Title: Feruloyl malate

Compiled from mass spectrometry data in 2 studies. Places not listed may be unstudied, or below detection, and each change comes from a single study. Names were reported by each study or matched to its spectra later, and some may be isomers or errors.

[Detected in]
plant tissue (Aconitum carmichaelii); 1 study
several tissues (Allium macrostemon); 1 study
plant tissue (Amorpha fruticosa); 1 study
whole plant (Arabidopsis thaliana); 1 study
plant tissue (Bletilla striata); 1 study
plant tissue (Boehmeria nivea); 1 study
mixed tissues (Carica papaya); 1 study
plant tissue (Clematis chinensis); 1 study
plant tissue (Coptis chinensis); 1 study
several tissues (Coriandrum sativum); 1 study
mixed tissues (Crataegus pinnatifida); 1 study
mixed tissues (Ficus carica); 1 study
plant tissue (Forsythia viridissima); 1 study
plant tissue (Juncus setchuensis); 1 study
plant tissue (Manihot esculenta); 1 study
several tissues (Osmanthus fragrans); 1 study
plant tissue (Pithecellobium dulce); 1 study
plant tissue (Prunus persica); 1 study
several tissues (Raphanus sativus); 1 study
mixed tissues (Sagittaria trifolia); 1 study
plant tissue (Sedum alfredii); 1 study
plant tissue (Solanum nigrum); 1 study
plant tissue (Stachyurus yunnanensis); 1 study
mixed tissues (Taxus wallichiana); 1 study